## Coq8b (Atypical kinase COQ8B, mitochondrial) in Rattus norvegicus

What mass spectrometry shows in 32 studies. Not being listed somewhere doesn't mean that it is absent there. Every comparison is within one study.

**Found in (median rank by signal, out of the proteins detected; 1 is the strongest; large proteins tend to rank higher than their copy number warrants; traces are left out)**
  NR8383 cells; rank 1300 of 6000 (1 study)
  spermatocytes; rank 1500 of 4300 (1 study)
  liver; rank 1800 of 5900 (2 studies, 990 to 2500)
  spermatids; rank 1500 of 4200 (1 study)
  heart; rank 2000 of 4600 (3 studies, 1200 to 3100)
  spinal cord; rank 2400 of 6200 (3 studies, 1900 to 3000)
  atrial cardiomyocytes; rank 2100 of 4400 (1 study)
  Sertoli cells; rank 2200 of 4400 (1 study)
  lateral septum; rank 2200 of 3800 (1 study)
  oligodendrocyte precursor cells; rank 2100 of 3400 (1 study)
  trigeminal ganglion; rank 2500 of 4800 (1 study)
  frontal cortex; rank 2700 of 5800 (2 studies, 2400 to 3100)
  hippocampus; rank 3100 of 6800 (4 studies, 2600 to 4300)
  testis; rank 2400 of 4200 (2 studies, 1400 to 3500)
  INS-1E cells; rank 4000 of 10000 (1 study)
  left ventricle; rank 3000 of 5400 (1 study)
  left atrium; rank 3100 of 5600 (1 study)
  brain; rank 3100 of 5500 (2 studies, 1700 to 4500)
  right ventricle; rank 3000 of 5300 (1 study)
  right atrium; rank 3300 of 5700 (1 study)
  kidney tubules; rank 3400 of 5900 (1 study)
  bone marrow mesenchymal stromal cells; rank 3900 of 7300 (1 study)
  cardiomyocytes; rank 3500 of 5500 (1 study)
  cultured neuronal cells; rank 3800 of 6300 (1 study)
  neurointermediate lobe of pituitary; rank 4000 of 7000 (1 study)
  kidney; rank 3800 of 6200 (4 studies, 1900 to 4400)
  glomerulus; rank 4000 of 6200 (1 study)

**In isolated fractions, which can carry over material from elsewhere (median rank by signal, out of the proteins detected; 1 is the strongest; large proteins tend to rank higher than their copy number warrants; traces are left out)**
  cultured neuronal cells, culture medium; rank 340 of 2900 (1 study)
  INS-1E cells, membranes; rank 1900 of 9300 (1 study)

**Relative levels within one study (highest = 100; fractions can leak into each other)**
  fractions of INS-1E cells: membranes 100, whole 34, nucleus 13

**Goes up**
  7-day myotubes vs undifferentiated myoblasts, in membrane-enriched fraction of rat L6 myoblast cell line differentiated into myotubes: 1.4-fold (n=3)

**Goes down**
  angiotumoroid (tumor cells plus microvascular fragments) vs microvascular fragment spheroid, in angiotumoroids of primary rat breast tumor cells co-cultured with adipose-derived microvascular fragments in low-attachment culture vs spheroids of rat adipose-derived microvascular fragments grown in low-attachment culture: quantified only in MVF spheroid (n=4)

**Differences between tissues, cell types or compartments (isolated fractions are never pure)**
  membrane fraction vs total lysate, in Rattus norvegicus INS-1E cells: 2.3-fold higher (n=3)
  nucleus vs total lysate, in Rattus norvegicus INS-1E cells: 2.9-fold lower (n=3)